== Leucine-rich repeat and immunoglobulin-like domain-containing nogo receptor-interacting protein 1 (LINGO1) in Homo sapiens ==

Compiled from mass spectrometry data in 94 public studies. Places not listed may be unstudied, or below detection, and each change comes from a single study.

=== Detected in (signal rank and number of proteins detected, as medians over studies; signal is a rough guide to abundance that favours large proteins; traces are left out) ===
- perirhinal cortex  #800 of 4900 (1 study)
- CA1 region of hippocampus  #840 of 5300 (1 study)
- cerebrospinal fluid  #410 of 910 (18 studies, middle half 370 to 550)
- entorhinal cortex  #980 of 4800 (1 study)
- temporal cortex  #1100 of 4800 (2 studies, 800 to 1300)
- prefrontal cortex  #1400 of 8500 (1 study)
- subplate  #460 of 830 (1 study)
- vitreous humor  #410 of 640 (1 study)
- white matter  #1400 of 6900 (1 study)
- Ewing sarcoma cells  #1500 of 7300 (1 study)
- induced neurons  #1600 of 7600 (3 studies, 1400 to 2500)
- cerebral cortex  #1500 of 5500 (5 studies, 700 to 1900)
- striatum  #580 of 840 (1 study)
- frontal cortex  #1400 of 3900 (4 studies, 970 to 1800)
- temporal lobe  #1600 of 3800 (1 study)
- substantia nigra  #1900 of 5000 (2 studies, 1000 to 2700)
- motor cortex  #1500 of 3000 (1 study)
- premotor cortex  #1700 of 3700 (1 study)
- parietal cortex  #1700 of 3700 (1 study)
- iPSC-derived neurons  #2500 of 6900 (5 studies, 1300 to 3500)
- high-grade glioma  #2100 of 4600 (1 study)
- cortical organoids  #2500 of 6100 (1 study)
- occipital cortex  #2000 of 3800 (1 study)
- hippocampus  #2200 of 4200 (3 studies, 1300 to 2600)
- brain  #2400 of 4500 (4 studies, 840 to 2500)
- dentate gyrus  #2800 of 4900 (1 study)
- cerebral organoids  #3300 of 6800 (5 studies, 2000 to 4800)
- iPSC-derived cortical neurons  #3000 of 5500 (2 studies, 1600 to 4300)
- cerebellum  #2500 of 3800 (1 study)
- iPSC-derived dopaminergic neurons  #3900 of 8800 (1 study)
- telencephalic organoids  #3200 of 5900 (1 study)
- HAP1 cells  #4000 of 7100 (1 study)
- brain organoids (Homo sapiens with Oropouche virus)  #3400 of 5200 (1 study)
- iPSC-derived midbrain dopaminergic neurons  #3900 of 6800 (2 studies, 3100 to 4800)
- induced pluripotent stem cells  #4500 of 7800 (7 studies, 3500 to 6200)
- iPSC-derived neural cells  #4800 of 8300 (1 study)
- iPSC-derived neuronal cells  #4800 of 7600 (1 study)
- Flp-In T-REx 293 cells  #5000 of 8300 (1 study)
- COR-L24 cells  #5100 of 8500 (1 study)
- medulloblastoma  #5500 of 8200 (1 study)
- medulloblastoma tumor  #5600 of 8300 (1 study)
- HEK293 cells  #5900 of 8700 (1 study)
- embryoid bodies  #6000 of 8900 (1 study)
- embryonic stem cells  #6100 of 8900 (1 study)

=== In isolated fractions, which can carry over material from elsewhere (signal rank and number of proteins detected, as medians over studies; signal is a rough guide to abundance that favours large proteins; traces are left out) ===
- cerebrospinal fluid, bead-enriched fraction  #200 of 880 (1 study)
- cerebrospinal fluid, depleted of abundant proteins  #210 of 710 (1 study)
- T128 cells, cell surface  #610 of 2800 (1 study)

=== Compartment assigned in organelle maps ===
- plasma membrane  iNeurons

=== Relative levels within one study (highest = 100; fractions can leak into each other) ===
- HCC1599 cells 100, HCC1937 cells 46, MDA-MB-453 cells 45, HCC2157 cells 44, down to BT-549 cells 36

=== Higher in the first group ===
- 10-week cortical organoids differentiated from human induced pluripotent stem cells vs human induced pluripotent stem cells (UCLiOO017-A-1 line) | cortical organoids (IDMA medium) vs undifferentiated iPSCs | 4.9x (n=3)
- human neural stem cells differentiated in culture for 14 days vs human neural stem cells in culture | 14 days of differentiation (PBS) vs undifferentiated | 2.7x (n=3)
- human Hap1 cells | chloroquine vs untreated | 2.5x (n=2)
- human Hap1 cells | chloroquine vs untreated, both DDI2 knockout | 1.9x (n=2)
- human hiPSC-derived Ngn2-induced neurons vs human hiPSCs | Ngn2-induced neurons (18 days) vs hiPSCs | 14x (n=2)
- human iPSC-derived NGN2-induced glial-free excitatory neurons (igNeurons) differentiated from iPSCs | 9 days of differentiation vs undifferentiated iPSCs | 9.7x (n=3)
- human iPSC-derived NGN2-induced glial-free excitatory neurons (igNeurons) differentiated from iPSCs | day 40 neurons vs undifferentiated iPSCs | 7.7x (n=3)
- human iPSC-derived cells carrying doxycycline-inducible NGN2, cultured feeder-free | day 7 of neuronal induction vs undifferentiated iPSCs | 3.5x (n=3)
- human iPSC-derived cells carrying doxycycline-inducible NGN2, cultured feeder-free | day 14 of neuronal induction vs undifferentiated iPSCs | 4.7x (n=3)
- human induced pluripotent stem cells 201B7 vs human dermal fibroblasts HDF1388 in culture | iPSC 201B7 vs parental dermal fibroblasts | quantified only in iPSC (n=3)
- human KOLF2.1J iPSCs differentiated into neurons in culture | day 7 of neuronal differentiation vs undifferentiated iPSCs | 2x (n=5)
- human KOLF2.1J iPSCs differentiated into neurons in culture | day 10 of neuronal differentiation vs undifferentiated iPSCs | 2.3x (n=5)
- human KOLF2.1J iPSCs differentiated into neurons in culture | day 14 of neuronal differentiation vs undifferentiated iPSCs | 4.5x (n=5)
- human KOLF2.1J iPSCs differentiated into neurons in culture | day 21 of neuronal differentiation vs undifferentiated iPSCs | 6.6x (n=5)
- human KOLF2.1J iPSCs differentiated into neurons in culture | day 28 of neuronal differentiation vs undifferentiated iPSCs | 5.3x (n=5)
- human NGN3-inducible iPSC-derived neurons (NGN3m line) differentiated in culture | day 5 vs day 3 of doxycycline-induced NGN3 differentiation | quantified only in Day 5 (n=3)
- lysosomes isolated by Lyso-IP from human K562 CRISPRi cells (total lysosomal extract) | MYLIP knockdown vs non-targeting control | 1.4x (n=3)
- lysosomes isolated by Lyso-IP from human K562 CRISPRi cells (total lysosomal extract) | ATP6V1E1 knockdown vs non-targeting control | 1.9x (n=3)
- human LUHMES cells differentiated towards neurons in culture | day 15 of differentiation vs day 0, wild type | quantified only in WT day 15 (n=3)

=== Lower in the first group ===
- brain organoids derived from human induced pluripotent stem cells | prototypic OROV BeAn infection vs mock | 1.8x (n=3)
- human HEK293 cells | COX6B1 knockout vs wild type | quantified only in Wild type (n=3)
- human HEK cells with inducible His-tagged AFG3L2 | doxycycline-induced AFG3L2 E408Q vs uninduced (DMSO) | 2.2x (n=5)
- induced hepatocytes differentiated from human iPSCs in culture vs human induced pluripotent stem cells | induced hepatocytes vs iPSCs, both control | quantified only in iPSC control (n=5)
- H9 human embryonic stem cells differentiating into induced neurons by NGN2 induction | day 1 vs day 0 of neuronal differentiation | 2.1x (n=2)
- H9 human embryonic stem cells differentiating into induced neurons by NGN2 induction | day 2 vs day 0 of neuronal differentiation | 1.9x (n=2)
- H9 human embryonic stem cells differentiating into induced neurons by NGN2 induction | day 6 vs day 0 of neuronal differentiation | 1.4x (n=2)
- H9 human embryonic stem cells differentiating into induced neurons by NGN2 induction | day 8 vs day 0 of neuronal differentiation | 1.4x (n=2); this study has 2 more such comparisons
- human iPSC-derived (KOLF2.1J) neurons differentiated for 21 days | HSV-1 (MOI 1, 5 days) vs mock infection | 1.6x (n=3)
- neurons differentiated from human pluripotent stem cells | fragile X syndrome vs control | 1.8x (n=4)
- laser-microdissected grey matter of temporal cortex from human post-mortem brain | semantic dementia vs non-demented controls | 2x (n=22)

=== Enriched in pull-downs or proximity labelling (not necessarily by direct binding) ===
- cell surface of human 293T cells | biotinylated glycoproteins vs non-biotinylated background, parental cells | 47x (n=4)
- streptavidin pull-downs from patient-derived glioblastoma culture U3017MG | surface-biotinylated capture vs control capture, hypoxia | 9.7x (n=3)

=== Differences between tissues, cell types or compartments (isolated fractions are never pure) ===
- extracellular vesicles isolated by density gradient from postmortem brain tissue of individuals with Alzheimer's disease | density fraction 8 vs fraction 1 | 2.4x lower (n=5)
- cortical brain tissue of healthy adult humans | isolated cerebral vessels vs bulk cortical tissue | 4.1x lower (n=4)
- Homo sapiens iPSC-derived cortical neurons | neurites vs somata, wild-type ZNF804A | 1.9x higher (n=5)
- laser-microdissected formalin-fixed post-mortem human brain tissue | white matter vs cortex in control brain | 3.3x lower (n=3)